## gakh-1 Protein kinase domain-containing protein, Caenorhabditis elegans [Q20483]

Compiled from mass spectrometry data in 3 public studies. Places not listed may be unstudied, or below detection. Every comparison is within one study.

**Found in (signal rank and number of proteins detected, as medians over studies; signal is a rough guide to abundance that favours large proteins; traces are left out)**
- whole organism | rank 3100 of 4500 (1 study)
- whole animal | rank 4100 of 6000 (1 study)

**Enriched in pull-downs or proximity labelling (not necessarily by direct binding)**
- TurboID::NPP-14 pull-down vs TurboID::PIE-1 3'UTR control — TurboID proximity-labelling pull-downs from adult Caenorhabditis elegans — 3.1-fold (n=3)